== Sus scrofa XP_020957796.1, fermitin family homolog 2 isoform X6 ==

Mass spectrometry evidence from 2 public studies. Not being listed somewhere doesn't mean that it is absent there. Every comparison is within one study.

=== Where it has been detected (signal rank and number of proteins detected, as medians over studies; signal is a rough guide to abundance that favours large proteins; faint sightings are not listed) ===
- muscle satellite cells | #350 of 2700 (1 study)
- maxillary alveolar bone | #280 of 430 (1 study)

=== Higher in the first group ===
- differentiated vs proliferating, DMD, in satellite cells isolated from skeletal muscle of 3-day-old pigs and expanded in culture: 1.8× (n=4)